Title: Uridine-cytidine kinase (Uck), Drosophila melanogaster

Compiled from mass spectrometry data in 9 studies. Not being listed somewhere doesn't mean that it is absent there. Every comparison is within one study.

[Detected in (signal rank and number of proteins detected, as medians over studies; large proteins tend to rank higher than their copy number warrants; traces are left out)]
preblastoderm embryo extract: #860 of 2500 (1 study)
S2R+ cells: #1300 of 4200 (1 study)
testis: #1700 of 5700 (1 study)
prepupa: #2400 of 6900 (1 study)
larva: #2300 of 5100 (2 studies, 2200 to 2400)
head: #2400 of 5100 (2 studies, 2400 to 2500)

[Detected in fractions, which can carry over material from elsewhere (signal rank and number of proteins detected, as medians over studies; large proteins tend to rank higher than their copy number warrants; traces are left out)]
L2-4 cells, chromatin: #610 of 3400 (1 study)
L2-4 cells, cytoplasm: #750 of 3300 (1 study)
L2-4 cells, soluble nuclear extract: #890 of 3800 (1 study)
L2-4 cells, membranes: #1100 of 3900 (1 study)

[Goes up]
dissected guts of adult female Drosophila melanogaster; P. entomophila infection (16 h) vs uninfected: 1.7× (n=5)